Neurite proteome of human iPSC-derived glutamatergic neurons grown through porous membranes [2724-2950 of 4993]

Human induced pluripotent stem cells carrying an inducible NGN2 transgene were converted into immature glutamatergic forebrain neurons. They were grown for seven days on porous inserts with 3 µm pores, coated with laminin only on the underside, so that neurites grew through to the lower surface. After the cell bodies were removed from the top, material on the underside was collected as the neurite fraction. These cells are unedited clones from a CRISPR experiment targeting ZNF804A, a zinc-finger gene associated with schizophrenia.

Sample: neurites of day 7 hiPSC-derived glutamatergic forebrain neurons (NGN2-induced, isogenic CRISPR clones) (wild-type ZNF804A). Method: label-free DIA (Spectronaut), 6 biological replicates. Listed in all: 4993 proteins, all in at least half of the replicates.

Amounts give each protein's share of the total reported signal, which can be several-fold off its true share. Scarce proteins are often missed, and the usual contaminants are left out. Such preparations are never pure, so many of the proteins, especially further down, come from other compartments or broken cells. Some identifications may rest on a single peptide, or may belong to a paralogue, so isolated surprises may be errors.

* LUC7L3 – Luc7-like protein 3: 40 ppm, known location: nucleus
* MPP1 – 55 kDa erythrocyte membrane protein: 40 ppm, known location: cell membrane and cell projection
* CAMK1D – Calcium/calmodulin-dependent protein kinase type 1D: 40 ppm, known location: cytoplasm and nucleus
* GAR1 – H/ACA ribonucleoprotein complex subunit 1: 40 ppm, known location: nucleus and nucleolus
* PTMS – Parathymosin: 40 ppm
* EXOSC5 – Exosome complex component RRP46: 40 ppm, known location: nucleus and nucleolus
* TERF2IP – Telomeric repeat-binding factor 2-interacting protein 1: 40 ppm, known location: nucleus and cytoplasm
* MSH3 – DNA mismatch repair protein Msh3: 40 ppm, seen in 5 of 6
* CNOT2 – CCR4-NOT transcription complex subunit 2: 40 ppm, known location: cytoplasm and nucleus
* ABCF1 – ATP-binding cassette sub-family F member 1: 40 ppm, known location: cytoplasm and nucleus
* DCLK2 – Serine/threonine-protein kinase DCLK2: 40 ppm, known location: cytoplasm and cytoskeleton
* THOC6 – THO complex subunit 6: 40 ppm, known location: nucleus
* MRE11 – Double-strand break repair protein MRE11: 40 ppm, known location: nucleus and chromosome
* POLDIP2 – Polymerase delta-interacting protein 2: 39 ppm, known location: mitochondrion and nucleus
* MAP3K7 – Mitogen-activated protein kinase kinase kinase 7: 39 ppm, known location: cytoplasm and cell membrane
* SCO2 – Protein SCO2 homolog, mitochondrial: 39 ppm, known location: mitochondrion
* GALNT16 – Polypeptide N-acetylgalactosaminyltransferase 16: 39 ppm, known location: Golgi
* USP15 – Ubiquitin carboxyl-terminal hydrolase 15: 39 ppm, known location: cytoplasm and nucleus
* PLGRKT – Plasminogen receptor (KT): 39 ppm, known location: cell membrane
* OTULIN – Ubiquitin thioesterase otulin: 39 ppm, known location: cytoplasm
* RPTOR – Regulatory-associated protein of mTOR: 39 ppm, known location: lysosome and cytoplasm
* DPY30 – Protein dpy-30 homolog: 39 ppm, known location: nucleus and Golgi
* FITM2 – Acyl-coenzyme A diphosphatase FITM2: 39 ppm, known location: endoplasmic reticulum
* NUP50 – Nuclear pore complex protein Nup50: 39 ppm, known location: nucleus and nuclear pore complex
* BCL2L13 – Bcl-2-like protein 13: 39 ppm, known location: mitochondrion and nucleus
* KLHL42 – Kelch-like protein 42: 39 ppm, known location: cytoplasm and cytoskeleton
* RP2 – Protein XRP2: 39 ppm, known location: cell membrane and cell projection
* ZCCHC3 – Zinc finger CCHC domain-containing protein 3: 39 ppm, known location: cytoplasm
* GALC – Galactocerebrosidase: 39 ppm, known location: lysosome
* FNTA – Protein farnesyltransferase/geranylgeranyltransferase type-1 subunit alpha: 39 ppm
* PIK3R1 – Phosphatidylinositol 3-kinase regulatory subunit alpha: 39 ppm
* KBTBD11 – Kelch repeat and BTB domain-containing protein 11: 39 ppm
* SPIN1 – Spindlin-1: 39 ppm, known location: nucleus and nucleolus
* LLGL1 – Lethal(2) giant larvae protein homolog 1: 39 ppm, known location: early endosome membrane and Golgi
* DLG4 – Disks large homolog 4: 39 ppm, known location: cell membrane and postsynaptic density
* BACC1 – BPTF-associated chromatin complex component 1: 39 ppm, known location: nucleus
* OSBPL9 – Oxysterol-binding protein-related protein 9: 39 ppm, known location: late endosome membrane and Golgi
* DMAP1 – DNA methyltransferase 1-associated protein 1: 39 ppm, known location: nucleus and cytoplasm
* CEMIP2 – Cell surface hyaluronidase CEMIP2: 39 ppm, known location: cell membrane
* PTRHD1 – Putative peptidyl-tRNA hydrolase PTRHD1: 39 ppm
* MFN2 – Mitofusin-2: 39 ppm, known location: mitochondrion
* UBE2D1/UBE2D4 – Ubiquitin-conjugating enzyme E2 D1: 39 ppm, seen in 5 of 6, known location: cytoplasm
* LSM14A – Protein LSM14 homolog A: 39 ppm, known location: cytoplasm and p-body
* CELSR3 – Cadherin EGF LAG seven-pass G-type receptor 3: 39 ppm, known location: cell membrane
* KDELR1 – ER lumen protein-retaining receptor 1: 39 ppm, known location: Golgi and cytoplasmic vesicle
* WDR26 – WD repeat-containing protein 26: 39 ppm, known location: cytoplasm and nucleus
* PPARGC1B – Peroxisome proliferator-activated receptor gamma coactivator 1-beta: 39 ppm
* TAOK1 – Serine/threonine-protein kinase TAO1: 39 ppm, known location: cytoplasm
* POGLUT1 – Protein O-glucosyltransferase 1: 39 ppm, known location: endoplasmic reticulum
* PRPF31 – U4/U6 small nuclear ribonucleoprotein Prp31: 39 ppm, known location: nucleus and cajal body
* SNX15 – Sorting nexin-15: 39 ppm, known location: cytoplasm and membrane
* METTL9 – Protein-L-histidine N-pros-methyltransferase: 39 ppm, seen in 5 of 6, known location: endoplasmic reticulum and mitochondrion
* MDN1 – Midasin: 39 ppm, known location: nucleus and nucleolus
* LAMA1 – Laminin subunit alpha-1: 39 ppm, known location: secreted and extracellular space
* ATG7 – Ubiquitin-like modifier-activating enzyme ATG7: 39 ppm, known location: cytoplasm and preautophagosomal structure
* NEU1 – Sialidase-1: 38 ppm, known location: lysosome and cell membrane
* DMXL2 – DmX-like protein 2: 38 ppm, known location: cytoplasmic vesicle and secretory vesicle
* TMEM167A – Protein kish-A: 38 ppm, known location: Golgi
* GTF3C2 – General transcription factor 3C polypeptide 2: 38 ppm, known location: nucleus
* POGZ – Pogo transposable element with ZNF domain: 38 ppm, known location: nucleus and chromosome
* EDC3 – Enhancer of mRNA-decapping protein 3: 38 ppm, known location: cytoplasm and p-body
* TBC1D15 – TBC1 domain family member 15: 38 ppm, known location: cytoplasm
* SCO1 – Protein SCO1 homolog, mitochondrial: 38 ppm, known location: mitochondrion
* DPM1 – Dolichol-phosphate mannosyltransferase subunit 1: 38 ppm, known location: endoplasmic reticulum
* ARFGEF3 – Brefeldin A-inhibited guanine nucleotide-exchange protein 3: 38 ppm, known location: cytoplasm and cytoplasmic vesicle
* PI4K2A – Phosphatidylinositol 4-kinase type 2-alpha: 38 ppm, known location: Golgi and membrane raft
* MVB12B – Multivesicular body subunit 12B: 38 ppm, known location: endosome and late endosome membrane
* MORC2 – ATPase MORC2: 38 ppm, known location: nucleus and cytoplasm
* KIAA0513 – Uncharacterized protein KIAA0513: 38 ppm, known location: cytoplasm
* NAA35 – N-alpha-acetyltransferase 35, NatC auxiliary subunit: 38 ppm, known location: cytoplasm
* TIMM23 – Mitochondrial import inner membrane translocase subunit Tim23: 38 ppm, known location: mitochondrion
* FUCA1 – Tissue alpha-L-fucosidase: 38 ppm, known location: lysosome
* YIPF4 – Protein YIPF4: 38 ppm, known location: Golgi
* CELF2 – CUGBP Elav-like family member 2: 38 ppm
* CPOX – Oxygen-dependent coproporphyrinogen-III oxidase, mitochondrial: 38 ppm, known location: mitochondrion
* PAF1 – RNA polymerase II-associated factor 1 homolog: 38 ppm, known location: nucleus
* PGGT1B – Geranylgeranyl transferase type-1 subunit beta: 38 ppm
* ARPIN – Arpin: 38 ppm, known location: cell projection and lamellipodium
* MRTO4 – mRNA turnover protein 4 homolog: 38 ppm, known location: nucleus and nucleolus
* PPIL4 – Peptidyl-prolyl cis-trans isomerase-like 4: 38 ppm, known location: nucleus
* PARD6A – Partitioning defective 6 homolog alpha: 38 ppm, known location: cytoplasm and cell membrane
* BORCS6 – BLOC-1-related complex subunit 6: 38 ppm, known location: lysosome
* NCLN – BOS complex subunit NCLN: 38 ppm, known location: endoplasmic reticulum
* NFYC – Nuclear transcription factor Y subunit gamma: 38 ppm, known location: nucleus
* PDPR – Pyruvate dehydrogenase phosphatase regulatory subunit, mitochondrial: 38 ppm, known location: mitochondrion
* PCSK1 – Neuroendocrine convertase 1: 38 ppm, known location: cytoplasmic vesicle and secretory vesicle
* SLC25A12 – Electrogenic aspartate/glutamate antiporter SLC25A12, mitochondrial: 38 ppm, known location: mitochondrion
* TCOF1 – Treacle protein: 38 ppm, known location: nucleus and nucleolus
* PIGS – GPI-anchor transamidase component PIGS: 38 ppm, known location: endoplasmic reticulum
* MORC3 – MORC family CW-type zinc finger protein 3: 38 ppm, known location: nucleus and nucleoplasm
* FGF13 – Fibroblast growth factor 13: 38 ppm, known location: nucleus and cytoplasm
* ELMO2 – Engulfment and cell motility protein 2: 38 ppm, known location: cytoplasm and cytosol
* SRP54 – Signal recognition particle subunit SRP54: 38 ppm, known location: nucleus and cytoplasm
* EFR3B – Protein EFR3 homolog B: 38 ppm, known location: cell membrane and cytoplasm
* NUDCD3 – NudC domain-containing protein 3: 37 ppm
* GRIP1 – Glutamate receptor-interacting protein 1: 37 ppm, known location: cytoplasmic vesicle and perikaryon
* CARS2 – Probable cysteine--tRNA ligase, mitochondrial: 37 ppm, known location: mitochondrion
* MAGT1 – Dolichyl-diphosphooligosaccharide--protein glycosyltransferase subunit MAGT1: 37 ppm, known location: cell membrane and endoplasmic reticulum
* AKAP1 – A-kinase anchor protein 1, mitochondrial: 37 ppm, known location: mitochondrion
* MRPL18 – Large ribosomal subunit protein uL18m: 37 ppm, known location: mitochondrion
* GABBR1 – Gamma-aminobutyric acid type B receptor subunit 1: 37 ppm, known location: cell membrane and postsynaptic cell membrane
* CTR9 – RNA polymerase-associated protein CTR9 homolog: 37 ppm, known location: nucleus
* VPS13C – Intermembrane lipid transfer protein VPS13C: 37 ppm, known location: mitochondrion and lipid droplet
* HOMER1 – Homer protein homolog 1: 37 ppm, known location: cytoplasm and postsynaptic density
* KIAA0930 – Uncharacterized protein KIAA0930: 37 ppm
* DDX56 – Probable ATP-dependent RNA helicase DDX56: 37 ppm, known location: nucleus and nucleolus
* PTPN9 – Tyrosine-protein phosphatase non-receptor type 9: 37 ppm, known location: cytoplasm
* DOCK6 – Dedicator of cytokinesis protein 6: 37 ppm, known location: cytoplasm and perinuclear region
* FAM98A – Protein FAM98A: 37 ppm
* RRAGA – Ras-related GTP-binding protein A: 37 ppm, known location: cytoplasm and nucleus
* FAM241B – Protein FAM241B: 37 ppm, seen in 5 of 6, known location: membrane
* GRWD1 – Glutamate-rich WD repeat-containing protein 1: 37 ppm, known location: nucleus and nucleolus
* TBC1D4 – TBC1 domain family member 4: 37 ppm, known location: cytoplasm
* SEH1L – Nucleoporin SEH1: 37 ppm, known location: chromosome and centromere
* COX17 – Cytochrome c oxidase copper chaperone: 37 ppm, known location: mitochondrion and cytoplasm
* SART1 – U4/U6.U5 tri-snRNP-associated protein 1: 37 ppm, known location: nucleus
* VKORC1L1 – Vitamin K epoxide reductase complex subunit 1-like protein 1: 37 ppm, known location: endoplasmic reticulum
* CHCHD6 – MICOS complex subunit MIC25: 37 ppm, known location: mitochondrion
* PELI2 – E3 ubiquitin-protein ligase pellino homolog 2: 37 ppm
* PLIN3 – Perilipin-3: 37 ppm, known location: lipid droplet and endosome membrane
* STK4 – Serine/threonine-protein kinase 4: 37 ppm, known location: cytoplasm and nucleus
* BLVRB – Flavin reductase (NADPH): 37 ppm, known location: cytoplasm
* STX1A – Syntaxin-1A: 37 ppm, known location: cytoplasmic vesicle and secretory vesicle
* RBM12B – RNA-binding protein 12B: 37 ppm
* RBM22 – Pre-mRNA-splicing factor RBM22: 37 ppm, known location: nucleus and cytoplasm
* FTO – Alpha-ketoglutarate-dependent dioxygenase FTO: 37 ppm, known location: nucleus and cytoplasm
* RNF40 – E3 ubiquitin-protein ligase BRE1B: 37 ppm, known location: nucleus
* HIBADH – 3-hydroxyisobutyrate dehydrogenase, mitochondrial: 37 ppm, known location: mitochondrion
* MRPL9 – Large ribosomal subunit protein bL9m: 37 ppm, known location: mitochondrion
* FDXR – NADPH:adrenodoxin oxidoreductase, mitochondrial: 37 ppm, known location: mitochondrion
* MRPS15 – Small ribosomal subunit protein uS15m: 37 ppm, known location: mitochondrion
* TMEM106B – Transmembrane protein 106B: 37 ppm, known location: late endosome membrane and lysosome
* QTRT1 – Queuine tRNA-ribosyltransferase catalytic subunit 1: 37 ppm, known location: cytoplasm and mitochondrion
* SYMPK – Symplekin: 37 ppm, known location: cytoplasm and cytoskeleton
* PRUNE1 – Exopolyphosphatase PRUNE1: 37 ppm, known location: cytoplasm and nucleus
* MRRF – Ribosome-recycling factor, mitochondrial: 37 ppm, known location: mitochondrion
* FBXO22 – F-box only protein 22: 37 ppm, known location: cytoplasm and nucleus
* NRXN1 – Neurexin-1: 37 ppm, known location: presynaptic cell membrane
* MRPL44 – Large ribosomal subunit protein mL44: 37 ppm, known location: mitochondrion
* TMED2 – Transmembrane emp24 domain-containing protein 2: 37 ppm, known location: cytoplasmic vesicle membrane and cytoplasmic vesicle
* TOP1 – DNA topoisomerase 1: 36 ppm, known location: nucleus and nucleolus
* YME1L1 – ATP-dependent zinc metalloprotease YME1L1: 36 ppm, known location: mitochondrion
* KPNA1 – Importin subunit alpha-5: 36 ppm, known location: cytoplasm and nucleus
* NUDT4B/NUDT4 – Diphosphoinositol polyphosphate phosphohydrolase NUDT4B: 36 ppm, known location: cytoplasm
* SMNDC1 – Survival of motor neuron-related-splicing factor 30: 36 ppm, known location: nucleus and cajal body
* FAHD1 – Oxaloacetate tautomerase FAHD1, mitochondrial: 36 ppm, known location: mitochondrion and cytoplasm
* SRSF4 – Serine/arginine-rich splicing factor 4: 36 ppm, known location: nucleus
* SLC12A7 – Solute carrier family 12 member 7: 36 ppm, known location: cell membrane
* HMBS – Porphobilinogen deaminase: 36 ppm, known location: cytoplasm and cytosol
* FAH – Fumarylacetoacetase: 36 ppm
* RET – Proto-oncogene tyrosine-protein kinase receptor Ret: 36 ppm, known location: cell membrane and endosome membrane
* VTI1A – Vesicle transport through interaction with t-SNAREs homolog 1A: 36 ppm, known location: cytoplasmic vesicle and Golgi
* APH1A – Gamma-secretase subunit APH-1A: 36 ppm, known location: endoplasmic reticulum and Golgi
* KIF5A – Kinesin heavy chain isoform 5A: 36 ppm, known location: cytoplasm and perinuclear region
* VPS51 – Vacuolar protein sorting-associated protein 51 homolog: 36 ppm, known location: Golgi and recycling endosome
* PLXNA4 – Plexin-A4: 36 ppm, known location: cell membrane
* NUFIP2 – FMR1-interacting protein NUFIP2: 36 ppm, known location: nucleus and cytoplasm
* GNE – Bifunctional UDP-N-acetylglucosamine 2-epimerase/N-acetylmannosamine kinase: 36 ppm, known location: cytoplasm and cytosol
* CAMK2B – Calcium/calmodulin-dependent protein kinase type II subunit beta: 36 ppm, known location: cytoplasm and cytoskeleton
* ATP13A1 – Endoplasmic reticulum transmembrane helix translocase: 36 ppm, known location: endoplasmic reticulum
* ZMYND8 – MYND-type zinc finger-containing chromatin reader ZMYND8: 36 ppm, known location: nucleus and chromosome
* MTX2 – Metaxin-2: 36 ppm, known location: mitochondrion
* MED24 – Mediator of RNA polymerase II transcription subunit 24: 36 ppm, known location: nucleus
* ACOT1 – Acyl-coenzyme A thioesterase 1: 36 ppm, known location: cytoplasm and cytosol
* TRAPPC6B – Trafficking protein particle complex subunit 6B: 36 ppm, known location: Golgi and endoplasmic reticulum
* PPFIA1 – Liprin-alpha-1: 36 ppm, known location: cytoplasm and cell cortex
* TTC19 – Tetratricopeptide repeat protein 19, mitochondrial: 36 ppm, known location: mitochondrion
* NHP2 – H/ACA ribonucleoprotein complex subunit 2: 36 ppm, known location: nucleus and nucleolus
* LARP4B – La-related protein 4B: 36 ppm
* SMS – Spermine synthase: 36 ppm
* DAAM1 – Disheveled-associated activator of morphogenesis 1: 36 ppm, known location: cytoplasm and cytoskeleton
* PAK3 – Serine/threonine-protein kinase PAK 3: 36 ppm, known location: cytoplasm
* RALGAPA1 – Ral GTPase-activating protein subunit alpha-1: 36 ppm, known location: cytoplasm and nucleus
* UBQLN4 – Ubiquilin-4: 36 ppm, known location: nucleus and cytoplasm
* GPR107 – Protein GPR107: 36 ppm, known location: cell membrane and Golgi
* TSC22D4 – TSC22 domain family protein 4: 35 ppm, known location: nucleus and cytoplasm
* MAGEA4 – Melanoma-associated antigen 4: 35 ppm, seen in 5 of 6
* NRF1 – Nuclear respiratory factor 1: 35 ppm, known location: nucleus
* SEMA7A – Semaphorin-7A: 35 ppm, known location: cell membrane
* GTF3C3 – General transcription factor 3C polypeptide 3: 35 ppm, known location: nucleus
* ZC3H14 – Zinc finger CCCH domain-containing protein 14: 35 ppm, known location: nucleus and cytoplasm
* RBBP7 – Histone-binding protein RBBP7: 35 ppm, known location: nucleus
* PTPRS – Receptor-type tyrosine-protein phosphatase S: 35 ppm, known location: cell membrane and cell projection
* GGT7 – Glutathione hydrolase 7: 35 ppm, known location: membrane
* DKC1 – H/ACA ribonucleoprotein complex subunit DKC1: 35 ppm, known location: nucleus and nucleolus
* DAG1 – Dystroglycan 1: 35 ppm, known location: secreted and extracellular space
* PRPF38A – Pre-mRNA-splicing factor 38A: 35 ppm, known location: nucleus
* ALG5 – Dolichyl-phosphate beta-glucosyltransferase: 35 ppm, known location: endoplasmic reticulum
* PRRC2B – Protein PRRC2B: 35 ppm
* CNOT9 – CCR4-NOT transcription complex subunit 9: 35 ppm, known location: nucleus and cytoplasm
* MON2 – Protein MON2 homolog: 35 ppm, known location: early endosome membrane
* GPR89A/GPR89B – Golgi pH regulator A: 35 ppm, known location: Golgi
* MAPKAPK2 – MAP kinase-activated protein kinase 2: 35 ppm, known location: cytoplasm and nucleus
* TRMT5 – tRNA (guanine(37)-N(1))-methyltransferase: 35 ppm, known location: mitochondrion and nucleus
* FKBP8 – Peptidyl-prolyl cis-trans isomerase FKBP8: 35 ppm, known location: mitochondrion
* SNAP29 – Synaptosomal-associated protein 29: 35 ppm, known location: cytoplasm and Golgi
* SLC35B2 – Adenosine 3'-phospho 5'-phosphosulfate transporter 1: 35 ppm, known location: Golgi
* MAN2B1 – Lysosomal alpha-mannosidase: 35 ppm, known location: lysosome
* MCM7 – DNA replication licensing factor MCM7: 35 ppm, known location: nucleus and chromosome
* DR1 – Protein Dr1: 35 ppm, known location: nucleus
* SF3A2 – Splicing factor 3A subunit 2: 35 ppm, known location: nucleus
* EPN2 – Epsin-2: 35 ppm, known location: cytoplasm and cytoplasmic vesicle
* ATP2C1 – Calcium-transporting ATPase type 2C member 1: 35 ppm, known location: Golgi
* GTF2A1 – Transcription initiation factor IIA subunit 1: 35 ppm, known location: nucleus
* BRD4 – Bromodomain-containing protein 4: 35 ppm, known location: nucleus and chromosome
* NFU1 – NFU1 iron-sulfur cluster scaffold homolog, mitochondrial: 35 ppm, known location: mitochondrion and cytoplasm
* BCKDHA – 2-oxoisovalerate dehydrogenase subunit alpha, mitochondrial: 35 ppm, known location: mitochondrion
* TBC1D23 – TBC1 domain family member 23: 35 ppm, known location: Golgi and cytoplasmic vesicle
* CDC23 – Cell division cycle protein 23 homolog: 35 ppm
* SCML2 – Sex comb on midleg-like protein 2: 35 ppm, known location: nucleus
* SLC36A1 – Proton-coupled amino acid transporter 1: 35 ppm, known location: cell membrane and apical cell membrane
* MAVS – Mitochondrial antiviral-signaling protein: 35 ppm, known location: mitochondrion and peroxisome
* AGO1 – Protein argonaute-1: 34 ppm, known location: cytoplasm and p-body
* LRRFIP2 – Leucine-rich repeat flightless-interacting protein 2: 34 ppm
* KTN1 – Kinectin: 34 ppm, known location: endoplasmic reticulum
* STAM2 – Signal transducing adapter molecule 2: 34 ppm, known location: cytoplasm and early endosome membrane
* MRPS30 – Large ribosomal subunit protein mL65: 34 ppm, known location: mitochondrion
* TRAK1 – Trafficking kinesin-binding protein 1: 34 ppm, known location: cytoplasm and nucleus
* NAT10 – RNA cytidine acetyltransferase: 34 ppm, known location: nucleus and nucleolus
* MRPS7 – Small ribosomal subunit protein uS7m: 34 ppm, known location: mitochondrion
* MPI – Mannose-6-phosphate isomerase: 34 ppm, known location: cytoplasm
* RPL37A – Large ribosomal subunit protein eL43: 34 ppm, seen in 5 of 6, known location: cytoplasm
* PITRM1 – Presequence protease, mitochondrial: 34 ppm, known location: mitochondrion
* EFL1 – Elongation factor-like GTPase 1: 34 ppm
* SMG1 – Serine/threonine-protein kinase SMG1: 34 ppm, known location: nucleus and cytoplasm
* CDC27 – Cell division cycle protein 27 homolog: 34 ppm, seen in 5 of 6, known location: nucleus and cytoplasm
* SUPT6H – Transcription elongation factor SPT6: 34 ppm, known location: nucleus